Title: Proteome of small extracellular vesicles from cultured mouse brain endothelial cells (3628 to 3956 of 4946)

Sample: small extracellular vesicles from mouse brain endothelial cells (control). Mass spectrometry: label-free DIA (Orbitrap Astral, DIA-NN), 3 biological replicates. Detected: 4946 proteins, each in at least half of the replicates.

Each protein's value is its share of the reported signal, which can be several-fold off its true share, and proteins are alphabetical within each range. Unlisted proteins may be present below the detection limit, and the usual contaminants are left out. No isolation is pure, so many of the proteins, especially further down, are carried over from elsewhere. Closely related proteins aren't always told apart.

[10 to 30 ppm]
  Abcg1 ATP-binding cassette sub-family G member 1	usual location: endoplasmic reticulum and Golgi
  Abhd5 1-acylglycerol-3-phosphate O-acyltransferase ABHD5	usual location: cytoplasm and lipid droplet
  Acaa1a 3-ketoacyl-CoA thiolase A, peroxisomal	usual location: peroxisome
  Acads Short-chain specific acyl-CoA dehydrogenase, mitochondrial	usual location: mitochondrion
  Acox1 Peroxisomal acyl-coenzyme A oxidase 1	usual location: peroxisome
  Actr10 Actin-related protein 10	usual location: cytoplasm and cytoskeleton
  Ada Adenosine deaminase	usual location: cell membrane and cell junction
  Adam19 Disintegrin and metalloproteinase domain-containing protein 19	usual location: membrane
  Adcy6 Adenylate cyclase type 6	usual location: cell membrane and cell projection
  Adi1 Acireductone dioxygenase	usual location: cytoplasm and nucleus
  Adnp Activity-dependent neuroprotector homeobox protein	usual location: nucleus and chromosome
  Akr1c13 Aldo-keto reductase family 1 member C13
  Alad Delta-aminolevulinic acid dehydratase	usual location: cytoplasm and cytosol
  Aldh1a7 Aldehyde dehydrogenase, cytosolic 1	usual location: cytoplasm
  Ankh Mineralization regulator ANKH	usual location: cell membrane
  Appl2 DCC-interacting protein 13-beta	usual location: early endosome membrane and nucleus
  Arfgap2 ADP-ribosylation factor GTPase-activating protein 2	usual location: cytoplasm and Golgi
  Arfgap3 ADP-ribosylation factor GTPase-activating protein 3	usual location: cytoplasm and Golgi
  Arg1 Arginase-1	usual location: cytoplasm and cytoplasmic granule
  Arl13b ADP-ribosylation factor-like protein 13B	usual location: cell projection and cilium membrane
  Arpp19 cAMP-regulated phosphoprotein 19	usual location: cytoplasm
  Asap1 Arf-GAP with SH3 domain, ANK repeat and PH domain-containing protein 1	usual location: cytoplasm and membrane
  Aspn Asporin	usual location: secreted and extracellular space
  Atm Serine-protein kinase ATM	usual location: nucleus and cytoplasmic vesicle
  Atp5f1d ATP synthase F(1) complex subunit delta, mitochondrial	usual location: mitochondrion
  Atrx Transcriptional regulator ATRX	usual location: nucleus and chromosome
  Bckdk Branched-chain alpha-ketoacid dehydrogenase kinase	usual location: mitochondrion
  Bcr Breakpoint cluster region protein	usual location: postsynaptic density and cell projection
  Borcs6 BLOC-1-related complex subunit 6	usual location: lysosome
  Bpnt1 3'(2'),5'-bisphosphate nucleotidase 1
  Cab39l Calcium-binding protein 39-like
  Cd80 T-lymphocyte activation antigen CD80	usual location: cell membrane
  Cd99l2 CD99 antigen-like protein 2	usual location: cell membrane and cell junction
  Cdv3 Protein CDV3	usual location: cytoplasm
  Chm Rab proteins geranylgeranyltransferase component A 1	usual location: cytoplasm and cytosol
  Ckap2 Cytoskeleton-associated protein 2	usual location: cytoplasm and cytoskeleton
  Cln3 Battenin	usual location: lysosome and late endosome
  Col14a1 Collagen alpha-1(XIV) chain	usual location: secreted and extracellular space
  Commd4 COMM domain-containing protein 4	usual location: cytoplasm and nucleus
  Commd8 COMM domain-containing protein 8	usual location: cytoplasm and nucleus
  Cox5a Cytochrome c oxidase subunit 5A, mitochondrial	usual location: mitochondrion
  Cpt2 Carnitine O-palmitoyltransferase 2, mitochondrial	usual location: mitochondrion
  Crtac1 Cartilage acidic protein 1	usual location: secreted and extracellular space
  Ctnnbl1 Beta-catenin-like protein 1	usual location: nucleus
  Ctu2 Cytoplasmic tRNA 2-thiolation protein 2	usual location: cytoplasm
  Cutc Copper homeostasis protein cutC homolog	usual location: cytoplasm and nucleus
  Cwf19l1 CWF19-like protein 1
  Cyria CYFIP-related Rac1 interactor A	usual location: membrane
  Cystm1 Cysteine-rich and transmembrane domain-containing protein 1	usual location: membrane
  Daglb Diacylglycerol lipase-beta	usual location: cell membrane
  Dctn4 Dynactin subunit 4	usual location: cytoplasm and cytoskeleton
  Ddx42 ATP-dependent RNA helicase DDX42	usual location: cytoplasm and nucleus
  Dennd5a DENN domain-containing protein 5A	usual location: Golgi
  Derl1 Derlin-1	usual location: endoplasmic reticulum
  Dnajb1 DnaJ homolog subfamily B member 1	usual location: cytoplasm and nucleus
  Elmo2 Engulfment and cell motility protein 2	usual location: cytoplasm and cytosol
  Emilin2 EMILIN-2	usual location: secreted and extracellular space
  Exosc2 Exosome complex component RRP4	usual location: cytoplasm and nucleus
  Exosc3 Exosome complex component RRP40	usual location: cytoplasm and nucleus
  Fahd1 Oxaloacetate tautomerase FAHD1, mitochondrial	usual location: mitochondrion and cytoplasm
  Fam114a2 Protein FAM114A2
  Fam177a1 Protein FAM177A1
  Fbxo22 F-box only protein 22	usual location: cytoplasm and myofibril
  Fbxo4 F-box only protein 4	usual location: cytoplasm
  Fhl2 Four and a half LIM domains protein 2	usual location: cytoplasm and nucleus
  Fosl2 Fos-related antigen 2	usual location: nucleus
  FRRS1 Ferric-chelate reductase 1	usual location: membrane
  Gap43 Neuromodulin	usual location: cell membrane and cell projection
  Gemin4 Gem (Nuclear organelle) associated protein 4
  Golt1b Vesicle transport protein GOT1B	usual location: Golgi
  Gpr39 G-protein coupled receptor 39	usual location: cell membrane
  Grwd1 Glutamate-rich WD repeat-containing protein 1	usual location: nucleus and nucleolus
  Gsk3a Glycogen synthase kinase-3 alpha
  Gsr Glutathione reductase, mitochondrial	usual location: mitochondrion and cytoplasm
  Gtpbp4 GTP-binding protein 4	usual location: nucleus and nucleolus
  Gucy1a1 Guanylate cyclase soluble subunit alpha-1	usual location: cytoplasm
  Gucy1b1 Guanylate cyclase soluble subunit beta-1	usual location: cytoplasm
  Haus3 HAUS augmin-like complex subunit 3	usual location: cytoplasm and cytoskeleton
  Herc2 E3 ubiquitin-protein ligase HERC2	usual location: cytoplasm and cytoskeleton
  Hint2 Adenosine 5'-monophosphoramidase HINT2	usual location: mitochondrion
  Hmbs Porphobilinogen deaminase	usual location: cytoplasm and cytosol
  Hs1bp3 HCLS1-binding protein 3
  Ilvbl 2-hydroxyacyl-CoA lyase 2	usual location: endoplasmic reticulum
  Irgm2 Immunity-related GTPase family M protein 2	usual location: cytoplasmic vesicle membrane and Golgi
  Isoc1 Isochorismatase domain-containing protein 1
  Iws1 Protein IWS1 homolog	usual location: nucleus
  Jpt1 Jupiter microtubule associated homolog 1	usual location: nucleus and cytoplasm
  Kdr Vascular endothelial growth factor receptor 2	usual location: cell junction and endoplasmic reticulum
  Kif1b Kinesin-like protein KIF1B	usual location: cytoplasm and cytoskeleton
  Kifap3 Kinesin-associated protein 3
  Larp7 La-related protein 7	usual location: nucleus and nucleoplasm
  Lmbrd2 G-protein coupled receptor-associated protein LMBRD2	usual location: cell membrane
  Lnpk Endoplasmic reticulum junction formation protein lunapark	usual location: endoplasmic reticulum
  Lrp10 Low-density lipoprotein receptor-related protein 10	usual location: membrane and coated pit
  Lrrc20 Leucine-rich repeat-containing protein 20
  Lrrc8c Volume-regulated anion channel subunit LRRC8C	usual location: cell membrane and endoplasmic reticulum
  Lsm12 Protein LSM12	usual location: cytoplasm
  Lsm2 U6 snRNA-associated Sm-like protein LSm2	usual location: nucleus
  Lsm8 U6 snRNA-associated Sm-like protein LSm8	usual location: nucleus
  Lyve1 Lymphatic vessel endothelial hyaluronic acid receptor 1	usual location: membrane
  Lztr1 Leucine-zipper-like transcriptional regulator 1	usual location: endomembrane system and recycling endosome
  Mad2l1bp MAD2L1-binding protein	usual location: nucleus and nucleoplasm
  Magt1 Dolichyl-diphosphooligosaccharide--protein glycosyltransferase subunit MAGT1	usual location: cell membrane and endoplasmic reticulum
  Map2k2 Dual specificity mitogen-activated protein kinase kinase 2	usual location: cytoplasm and membrane
  Med22 Mediator of RNA polymerase II transcription subunit 22	usual location: nucleus
  Mindy3 Ubiquitin carboxyl-terminal hydrolase MINDY-3	usual location: nucleus
  Mlec Malectin	usual location: endoplasmic reticulum
  Mocs2 Molybdopterin synthase catalytic subunit	usual location: cytoplasm and cytosol
  Mogs Mannosyl-oligosaccharide glucosidase	usual location: endoplasmic reticulum
  Msln Mesothelin	usual location: cell membrane and Golgi
  Mtch2 Mitochondrial carrier homolog 2	usual location: mitochondrion
  Musk Muscle, skeletal receptor tyrosine-protein kinase	usual location: postsynaptic cell membrane
  Naa12 N-terminal amino-acid N(alpha)-acetyltransferase NatA
  Ndufa9 NADH dehydrogenase [ubiquinone] 1 alpha subcomplex subunit 9, mitochondrial	usual location: mitochondrion
  Nomo1 BOS complex subunit NOMO1	usual location: endoplasmic reticulum
  Ntan1 Protein N-terminal asparagine amidohydrolase	usual location: cytoplasm
  Nup50 Nuclear pore complex protein Nup50	usual location: nucleus and nuclear pore complex
  Nup88 Nuclear pore complex protein Nup88	usual location: nucleus and nuclear pore complex
  Nxn Nucleoredoxin	usual location: cytoplasm and cytosol
  Ogg1 N-glycosylase/DNA lyase	usual location: nucleus and nucleoplasm
  P2rx4 P2X purinoceptor 4	usual location: cell membrane and lysosome
  Paf1 RNA polymerase II-associated factor 1 homolog	usual location: nucleus
  Pamr1 Inactive serine protease PAMR1	usual location: secreted
  Papola Poly(A) polymerase alpha	usual location: nucleus
  Pard3 Partitioning defective 3 homolog	usual location: cytoplasm and endomembrane system
  Pip4k2c Phosphatidylinositol 5-phosphate 4-kinase type-2 gamma	usual location: endoplasmic reticulum and cytoplasm
  Plscr2 Phospholipid scramblase 2	usual location: membrane
  Pmf1 Polyamine-modulated factor 1	usual location: nucleus and chromosome
  Polr2h DNA-directed RNA polymerases I, II, and III subunit RPABC3	usual location: nucleus and nucleolus
  Polr3d DNA-directed RNA polymerase III subunit RPC4	usual location: nucleus
  Ppt2 Lysosomal thioesterase PPT2	usual location: lysosome
  Prc1 Protein regulator of cytokinesis 1	usual location: nucleus and cytoplasm
  Prkch Protein kinase C eta type	usual location: cytoplasm
  Prkci Protein kinase C iota type	usual location: cytoplasm and membrane
  Prkra Interferon-inducible double-stranded RNA-dependent protein kinase activator A	usual location: cytoplasm and perinuclear region
  Prpf31 U4/U6 small nuclear ribonucleoprotein Prp31	usual location: nucleus and cajal body
  Psmf1 Proteasome inhibitor PI31 subunit	usual location: cytoplasm and endoplasmic reticulum
  Ptpmt1 Phosphatidylglycerophosphatase and protein-tyrosine phosphatase 1	usual location: mitochondrion
  Ptrh2 Peptidyl-tRNA hydrolase 2, mitochondrial	usual location: mitochondrion
  Q9CYI0 Protein Njmu-R1
  Ralgapa1 Ral GTPase-activating protein subunit alpha-1	usual location: cytoplasm and nucleus
  Raver1 Ribonucleoprotein PTB-binding 1	usual location: nucleus and cytoplasm
  Rbm8a RNA-binding protein 8A	usual location: nucleus and cytoplasm
  Rbsn Rabenosyn-5	usual location: cell membrane and early endosome membrane
  Rcbtb2 RCC1 and BTB domain-containing protein 2	usual location: cytoplasmic vesicle and secretory vesicle
  Rdh12 Retinol dehydrogenase 12
  Relch RAB11-binding protein RELCH	usual location: recycling endosome and Golgi
  Rhobtb3 Rho-related BTB domain-containing protein 3	usual location: Golgi
  Rpia Ribose-5-phosphate isomerase
  Rpp38 Ribonuclease P protein subunit p38	usual location: nucleus and nucleolus
  Rtf1 RNA polymerase-associated protein RTF1 homolog	usual location: nucleus and nucleoplasm
  S100a16 Protein S100-A16	usual location: nucleus and nucleolus
  Safb Scaffold attachment factor B1	usual location: nucleus
  Samd4b Protein Smaug homolog 2	usual location: cytoplasm and nucleus
  Scaf4 SR-related and CTD-associated factor 4	usual location: nucleus
  Sdk2 Protein sidekick-2	usual location: cell membrane and synapse
  Sema3a Semaphorin-3A	usual location: secreted
  Serinc5 Serine incorporator 5	usual location: cell membrane
  Serpinb8 Serpin B8	usual location: cytoplasm
  Sf3b5 Splicing factor 3B subunit 5	usual location: nucleus
  Sgsh Heparan N-sulfatase
  Shcbp1 SHC SH2 domain-binding protein 1	usual location: midbody and cytoplasm
  Sigmar1 Sigma non-opioid intracellular receptor 1	usual location: nucleus and cytoplasmic vesicle
  Sirt2 NAD-dependent protein deacetylase sirtuin-2	usual location: nucleus and cytoplasm
  Slc20a1 Sodium-dependent phosphate transporter 1	usual location: cell membrane
  Slc4a8 Electroneutral sodium bicarbonate exchanger 1	usual location: cell membrane and apical cell membrane
  Smarcb1 SWI/SNF-related matrix-associated actin-dependent regulator of chromatin subfamily B member 1	usual location: nucleus
  Sod2 Superoxide dismutase [Mn], mitochondrial	usual location: mitochondrion
  Spryd7 SPRY domain-containing protein 7
  Srek1 Splicing regulatory glutamine/lysine-rich protein 1	usual location: nucleus
  Srsf10 Serine/arginine-rich splicing factor 10	usual location: nucleus
  Srxn1 Sulfiredoxin-1	usual location: cytoplasm
  St8sia4 CMP-N-acetylneuraminate-poly-alpha-2,8-sialyltransferase	usual location: Golgi and secreted
  Stard13 StAR-related lipid transfer protein 13	usual location: cytoplasm and membrane
  Stat3 Signal transducer and activator of transcription 3	usual location: cytoplasm and nucleus
  Stau1 Double-stranded RNA-binding protein Staufen homolog 1	usual location: cytoplasm and rough endoplasmic reticulum
  Stk11 Serine/threonine-protein kinase STK11	usual location: nucleus and cytoplasm
  Stn1 CST complex subunit STN1	usual location: nucleus and chromosome
  Sucla2 Succinate--CoA ligase [ADP-forming] subunit beta, mitochondrial	usual location: mitochondrion
  Suclg1 Succinate--CoA ligase [ADP/GDP-forming] subunit alpha, mitochondrial	usual location: mitochondrion
  Sytl4 Synaptotagmin-like protein 4	usual location: membrane and cytoplasmic vesicle
  Taok2 Serine/threonine-protein kinase TAO2	usual location: cytoplasmic vesicle membrane and cytoplasm
  Tgfb2 Transforming growth factor beta-2 proprotein	usual location: secreted and extracellular space
  Tgfbr1 TGF-beta receptor type-1	usual location: cell membrane and cell junction
  Tgfbr3 Transforming growth factor beta receptor type 3	usual location: cell membrane and secreted
  Timeless Protein timeless homolog	usual location: nucleus and chromosome
  Tmem104 Transmembrane protein 104	usual location: membrane
  Tmem109 Voltage-gated monoatomic cation channel TMEM109	usual location: nucleus and endoplasmic reticulum
  Tmem63a Mechanosensitive cation channel TMEM63A	usual location: lysosome and early endosome membrane
  Tom1 Target of Myb1 membrane trafficking protein	usual location: cytoplasm and endosome membrane
  Traf2 TNF receptor-associated factor 2	usual location: cytoplasm
  Tssc4 U5 small nuclear ribonucleoprotein TSSC4	usual location: nucleus and cytoplasm
  Ttf2 Transcription termination factor 2	usual location: cytoplasm and nucleus
  Uprt Uracil phosphoribosyltransferase homolog	usual location: cytoplasm and nucleus
  Usp25 Ubiquitin carboxyl-terminal hydrolase 25	usual location: cytoplasm and nucleus
  Usp34 Ubiquitin carboxyl-terminal hydrolase 34
  Vnn1 Pantetheinase	usual location: cell membrane
  Wdr4 tRNA (guanine-N(7)-)-methyltransferase non-catalytic subunit WDR4	usual location: nucleus and chromosome
  Wdr45b WD repeat domain phosphoinositide-interacting protein 3	usual location: preautophagosomal structure and lysosome
  Wdr7 WD repeat-containing protein 7
  Wdr75 WD repeat-containing protein 75	usual location: nucleus and nucleolus
  Wnk1 Serine/threonine-protein kinase WNK1	usual location: cytoplasm and nucleus
  Yipf3 Protein YIPF3	usual location: cell membrane and Golgi
  Yipf6 Protein YIPF6	usual location: Golgi
  Zc3h15 Zinc finger CCCH domain-containing protein 15	usual location: cytoplasm and nucleus
  Zfyve26 Zinc finger FYVE domain-containing protein 26	usual location: cytoplasm and cytoskeleton

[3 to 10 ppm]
  Abi3 ABI gene family member 3	usual location: cytoplasm
  Abracl Costars family protein ABRACL
  Acbd6 Acyl-CoA-binding domain-containing protein 6	usual location: cytoplasm and nucleus
  Afg2a ATPase family gene 2 protein homolog A	usual location: cytoplasm and mitochondrion
  Agk Acylglycerol kinase, mitochondrial	usual location: mitochondrion
  Als2 Alsin
  Ap1s1 AP-1 complex subunit sigma-1A	usual location: Golgi and cytoplasmic vesicle membrane
  Apol9b Apolipoprotein L 9b
  Arfgef1 Brefeldin A-inhibited guanine nucleotide-exchange protein 1	usual location: cytoplasm and perinuclear region
  Arhgap18 Rho GTPase-activating protein 18	usual location: cytoplasm
  Arhgap27 Rho GTPase-activating protein 27	usual location: cytoplasm and membrane
  Arhgap31 Rho GTPase-activating protein 31	usual location: cell projection and lamellipodium
  Armc1 Armadillo repeat-containing protein 1	usual location: cytoplasm and mitochondrion
  Atg2b Autophagy-related protein 2 homolog B	usual location: preautophagosomal structure membrane and lipid droplet
  B4galt5 Beta-1,4-galactosyltransferase 5	usual location: Golgi
  Bcam Basal cell adhesion molecule	usual location: cell membrane
  Bccip BRCA2 and CDKN1A-interacting protein	usual location: nucleus and cytoplasm
  Bclaf1 Bcl-2-associated transcription factor 1	usual location: cytoplasm and nucleus
  Cbl E3 ubiquitin-protein ligase CBL	usual location: cytoplasm and cell membrane
  Ccna2 Cyclin-A2	usual location: nucleus and cytoplasm
  Cd274 Programmed cell death 1 ligand 1	usual location: cell membrane and early endosome membrane
  Cdc26 Anaphase-promoting complex subunit CDC26	usual location: nucleus
  Chad Chondroadherin	usual location: secreted and extracellular space
  Cherp Calcium homeostasis endoplasmic reticulum protein	usual location: cytoplasm and perinuclear region
  Chmp7 Charged multivesicular body protein 7	usual location: cytoplasm and nucleus
  Cisd2 CDGSH iron-sulfur domain-containing protein 2	usual location: endoplasmic reticulum and mitochondrion
  Clec2d C-type lectin domain family 2 member D	usual location: cell membrane
  Cnot6l CCR4-NOT transcription complex subunit 6-like	usual location: cytoplasm and nucleus
  Col5a2 Collagen alpha-2(V) chain	usual location: secreted and extracellular space
  Ctdsp2 Carboxy-terminal domain RNA polymerase II polypeptide A small phosphatase 2	usual location: nucleus
  Dis3l2 DIS3-like exonuclease 2	usual location: cytoplasm and p-body
  Dvl1 Segment polarity protein dishevelled homolog DVL-1	usual location: cell membrane and cytoplasm
  Dym Dymeclin	usual location: cytoplasm and Golgi
  Edc3 Enhancer of mRNA-decapping protein 3	usual location: cytoplasm and p-body
  Erbb2 Receptor tyrosine-protein kinase erbB-2	usual location: cell membrane and cell projection
  Exosc6 Exosome complex component MTR3	usual location: cytoplasm and nucleus
  Extl2 Exostosin-like 2	usual location: endoplasmic reticulum
  Fbn1 Fibrillin-1	usual location: secreted and extracellular space
  Fkbp2 Peptidyl-prolyl cis-trans isomerase FKBP2	usual location: endoplasmic reticulum
  Gab2 GRB2-associated-binding protein 2	usual location: cytoplasm and cell membrane
  Gale UDP-glucose 4-epimerase
  Gatad2b Transcriptional repressor p66-beta	usual location: nucleus and chromosome
  Gatd1 Glutamine amidotransferase-like class 1 domain-containing protein 1	usual location: secreted and early endosome
  Gbp10 Guanylate-binding protein 10
  Glmn Glomulin
  Glt8d1 Glycosyltransferase 8 domain-containing protein 1	usual location: membrane
  Gopc Golgi-associated PDZ and coiled-coil motif-containing protein	usual location: cytoplasm and Golgi
  Grcc10 Protein C10	usual location: cytoplasm
  Hikeshi Protein Hikeshi	usual location: cytoplasm and cytosol
  Hint3 Adenosine 5'-monophosphoramidase HINT3	usual location: cytoplasm and nucleus
  Impact Protein IMPACT	usual location: cytoplasm
  Ints11 Integrator complex subunit 11	usual location: nucleus and cytoplasm
  IntS13 Integrator complex subunit 13	usual location: nucleus and cytoplasm
  Irak4 Interleukin-1 receptor-associated kinase 4	usual location: cytoplasm
  Itpr3 Inositol 1,4,5-trisphosphate-gated calcium channel ITPR3	usual location: endoplasmic reticulum and cytoplasmic vesicle
  Ivd Isovaleryl-CoA dehydrogenase, mitochondrial	usual location: mitochondrion
  Kctd12 BTB/POZ domain-containing protein KCTD12	usual location: presynaptic cell membrane and postsynaptic cell membrane
  Kctd5 BTB/POZ domain-containing protein KCTD5	usual location: cytoplasm and cytosol
  Lpl Lipoprotein lipase	usual location: cell membrane and secreted
  Mbtps1 Membrane-bound transcription factor site-1 protease	usual location: endoplasmic reticulum and Golgi
  Med1 Mediator of RNA polymerase II transcription subunit 1	usual location: nucleus
  Med27 Mediator of RNA polymerase II transcription subunit 27	usual location: nucleus
  Mon1b Vacuolar fusion protein MON1 homolog B
  Mpzl1 Myelin protein zero-like protein 1	usual location: membrane
  Nbas Neuroblastoma amplified sequence
  Nbn Nibrin	usual location: nucleus and chromosome
  Nenf Neudesin	usual location: secreted and extracellular space
  Nfyc Nuclear transcription factor Y subunit gamma	usual location: nucleus
  Nt5dc3 5'-nucleotidase domain-containing protein 3
  Nubp2 Cytosolic Fe-S cluster assembly factor NUBP2	usual location: nucleus and cytoplasm
  Nucks1 Nuclear ubiquitous casein and cyclin-dependent kinase substrate 1	usual location: nucleus and chromosome
  Pcdhb5 Protocadherin beta 5
  Pcif1 mRNA (2'-O-methyladenosine-N(6)-)-methyltransferase	usual location: nucleus
  Pde6d Retinal rod rhodopsin-sensitive cGMP 3',5'-cyclic phosphodiesterase subunit delta	usual location: cytoplasm and cytosol
  Phaf1 Phagosome assembly factor 1	usual location: cytoplasm and preautophagosomal structure
  Phldb2 Pleckstrin homology-like domain family B member 2	usual location: cytoplasm and membrane
  Pkp2 Plakophilin-2	usual location: nucleus and cell junction
  Ppa2 Inorganic pyrophosphatase 2, mitochondrial	usual location: mitochondrion
  Ppil3 Peptidyl-prolyl cis-trans isomerase-like 3
  Preb Guanine nucleotide-exchange factor SEC12	usual location: endoplasmic reticulum and nucleus
  Prune2 Protein prune homolog 2	usual location: cytoplasm
  Ptrhd1 Putative peptidyl-tRNA hydrolase PTRHD1
  Pum1 Pumilio homolog 1	usual location: cytoplasm and p-body
  Rab27a Ras-related protein Rab-27A	usual location: membrane and melanosome
  Rapgef6 Rap guanine nucleotide exchange factor (GEF) 6
  Rcl1 RNA 3'-terminal phosphate cyclase-like protein	usual location: nucleus and nucleolus
  Rdh11 Retinol dehydrogenase 11	usual location: endoplasmic reticulum
  Reck Reversion-inducing cysteine-rich protein with Kazal motifs	usual location: cell membrane
  Rfx1 MHC class II regulatory factor RFX1	usual location: nucleus
  Rgs3 Regulator of G-protein signaling 3	usual location: cytoplasm and cell membrane
  Rimoc1 RAB7A-interacting MON1-CCZ1 complex subunit 1	usual location: cytoplasm and cytosol
  Rnf114 E3 ubiquitin-protein ligase RNF114	usual location: cytoplasm and nucleus
  Sdhb Succinate dehydrogenase [ubiquinone] iron-sulfur subunit, mitochondrial	usual location: mitochondrion
  Sema4b Semaphorin-4B	usual location: membrane
  Septin5 Septin-5	usual location: cytoplasm and cytoskeleton
  Serpinb1a Leukocyte elastase inhibitor A	usual location: secreted and cytoplasm
  Sh3bgrl2 SH3 domain-binding glutamic acid-rich-like protein 2	usual location: nucleus
  Siae Sialate O-acetylesterase	usual location: lysosome and cytoplasm
  Slc2a9 Solute carrier family 2, facilitated glucose transporter member 9	usual location: basolateral cell membrane and apical cell membrane
  Slc6a8 Sodium- and chloride-dependent creatine transporter 1	usual location: cell membrane and apical cell membrane
  Smcr8 Guanine nucleotide exchange protein SMCR8	usual location: cytoplasm and nucleus
  Snapin SNARE-associated protein Snapin	usual location: membrane and cytoplasm
  Specc1l Cytospin-A	usual location: cytoplasm and cytoskeleton
  Spred2 Sprouty-related, EVH1 domain-containing protein 2	usual location: cell membrane and cytoplasmic vesicle
  Srrm1 Serine/arginine repetitive matrix protein 1	usual location: nucleus
  Stard3 StAR-related lipid transfer protein 3	usual location: late endosome membrane
  Sting1 Stimulator of interferon genes protein	usual location: endoplasmic reticulum and cytoplasm
  Stmn1 Stathmin	usual location: cytoplasm and cytoskeleton
  Stoml2 Stomatin-like protein 2, mitochondrial	usual location: cell membrane and mitochondrion
  Sumo1 Small ubiquitin-related modifier 1	usual location: nucleus and cytoplasm
  Thsd7a Thrombospondin type-1 domain-containing protein 7A	usual location: cell membrane and cell projection
  Tkfc Triokinase/FMN cyclase
  Tmem176a Transmembrane protein 176A	usual location: membrane
  Trim30a Tripartite motif-containing protein 30A	usual location: cytoplasm and nucleus
  Trmt5 tRNA (guanine(37)-N(1))-methyltransferase	usual location: mitochondrion and nucleus
  Uap1 UDP-N-acetylhexosamine pyrophosphorylase	usual location: cytoplasm and cytosol
  Ubap1 Ubiquitin-associated protein 1	usual location: cytoplasm and cytosol
  Ubxn4 UBX domain-containing protein 4	usual location: endoplasmic reticulum and nucleus
  Uchl3 Ubiquitin carboxyl-terminal hydrolase isozyme L3	usual location: cytoplasm
  Umad1 UMAP1-MVP12 associated (UMA) domain containing 1
  Uqcrfs1 Cytochrome b-c1 complex subunit Rieske, mitochondrial	usual location: mitochondrion
  Vipas39 Spermatogenesis-defective protein 39 homolog	usual location: cytoplasm and cytoplasmic vesicle
  Wipi1 WD repeat domain phosphoinositide-interacting protein 1	usual location: Golgi and endosome